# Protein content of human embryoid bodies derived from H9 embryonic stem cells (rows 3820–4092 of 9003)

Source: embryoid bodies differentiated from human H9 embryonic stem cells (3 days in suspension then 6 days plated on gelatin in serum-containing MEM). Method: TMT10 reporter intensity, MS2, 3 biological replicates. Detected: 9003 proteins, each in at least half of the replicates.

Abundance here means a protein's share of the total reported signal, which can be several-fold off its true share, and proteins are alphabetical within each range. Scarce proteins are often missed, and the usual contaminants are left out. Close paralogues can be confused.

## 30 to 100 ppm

- AAR2
- ACOT13
- ACP2
- AGPAT5
- AHDC1
- AKR1C1
- ALKBH5
- ANGEL2
- ANKRD35
- ANKZF1
- ARF5
- ARHGAP18
- ARHGAP29
- ARK2N
- ARL2BP
- ARL8B
- ARMC8
- ARMCX4
- ATG2B
- ATG3
- ATP5MC2/ATP5MC1/ATP5MC3
- ATP6AP1
- ATP6V1F
- AUH
- AVL9
- B4DLN1 – Mitochondrial dicarboxylate carrier
- BABAM2
- BBS2
- BCAP29
- BCL7C
- BCL9L
- BGN
- BLTP3B
- BLVRB
- BRCC3
- BUD13
- C1GALT1
- C9orf78
- CACTIN
- CALCOCO2
- CAPN5
- CAV1
- CCDC137
- CCDC43
- CCDC88C
- CDC123
- CDK6
- CENPC
- CENPH
- CHMP5
- CMSS1
- COA7
- COASY
- COL4A1
- COMMD9
- CREB1
- CSRP1
- CSTF2
- CUL7
- DDX31
- DDX49
- DECR2
- DENND1A
- DENND4C
- DENR
- DHCR7
- DHPS
- DNM1
- DOCK11
- DPPA4
- DUS2
- EARS2
- ECT2
- EDC3
- EFEMP1
- EHD3
- ENPP1
- ERLEC1
- EXOSC4
- FADS2
- FAM162A
- FAT3
- FECH
- FGF2
- FLAD1
- FNBP4
- FNTA
- FRA10AC1
- FTL
- FXN
- GABARAPL2
- GALE
- GALK1
- GATB
- GCSH
- GGCX
- GNB2
- GNG5
- GOSR2
- GPALPP1
- GPSM1
- GSDME
- GTF2E1
- GTF2E2
- GTF3C5
- HAGH
- HCCS
- HDHD2
- HMCES
- HMG20A
- HMG20B
- HOMER2
- HOOK2
- HSF1
- HSPA13
- HYPK
- IMP3
- IPO8
- IREB2
- ISG20L2
- ISOC1
- ITPR2
- KIF7
- KLHDC4
- KRI1
- KYAT1
- LAMA4
- LARP4B
- LDLR
- LHPP
- LHX2
- LIMS3
- LNPK
- LRIG1
- MAB21L1
- MAP4K5
- MAPK8
- MBD1
- MED27
- MFSD10
- MIS18A
- MMP2
- MORC3
- MRPL22
- MRPL49
- MRPL53
- MRPS7
- MRTFB
- MTCL2
- MTMR12
- MTX2
- MXRA8
- NAGA
- NDUFS7
- NECTIN1
- NFS1
- NOP9
- NOPCHAP1
- NRBF2
- NSA2
- NT5E
- NUBP2
- NUDCD2
- NUDT16L1
- NUDT4
- NUMBL
- OCIAD2
- OCLN
- OFD1
- ORC6
- OS9
- P3H4
- PASK
- PAXBP1
- PCDHGC3
- PDGFRB
- PDIA5
- PEA15
- PEAK1
- PHF8
- PHYHIPL
- PIGK
- PIGS
- PIP4K2A
- PLEKHG1
- PLXNB1
- PM20D2
- POM121C
- PPP1R13L
- PPP1R9B
- PPP4C
- PREB
- PTCD1
- PTP4A1
- PTPN6
- RAB5A
- RAD54L2
- RALBP1
- RALGAPA2
- RASA3
- RBM42
- RIPK2
- RPAP2
- RPP40
- RRP36
- RTF2
- RTN1
- SCAMP4
- SCIN
- SCO1
- SEMA4D
- SH3D19
- SKA3
- SLC25A20
- SLC25A4
- SLIT2
- SLU7
- SMAD5
- SMAP1
- SNAPC4
- SNAPIN
- SNF8
- SNRPF
- SNX30
- SNX8
- SORBS3
- SOS1
- SPC24
- SPTY2D1
- SSR4
- STMN2
- STX12
- SUDS3
- TAF1/TAF1L
- TAF5
- TBC1D17
- TBC1D24
- TBCK
- TCF12
- TCF7L2
- TIMM21
- TMED9
- TMEM263
- TNRC6B
- TOM1
- TOR1AIP2
- TRAPPC2L
- TRMT13
- TTC4
- TXNDC9
- TYW3
- UBAC2
- UBASH3B
- UBE2H
- UBR3
- UFC1
- UPP1
- URI1
- USP32
- VAMP3
- VANGL2
- VPS25
- VPS41
- VPS51
- VTI1B
- WDR26
- WDR59
- WDR62
- WEE1
- YBX3
- YEATS4
- YJU2
- ZMYM1